Endoglucanase 9 (CEL3), Arabidopsis thaliana [Q9C9H5]

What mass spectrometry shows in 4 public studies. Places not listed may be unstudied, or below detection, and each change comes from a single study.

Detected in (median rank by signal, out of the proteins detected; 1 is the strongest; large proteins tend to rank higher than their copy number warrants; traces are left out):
  cell suspension culture — no. 73 of 4800 (1 study)
  cultured cells — no. 370 of 3500 (3 studies, 33 to 3100)

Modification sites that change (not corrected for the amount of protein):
  S56 and/or S59 and/or S62 phosphorylation (Q9C9H5): phosphate vs phosphate-starved, in Arabidopsis thaliana suspension cell cultures: quantified only in phosphate (n=4)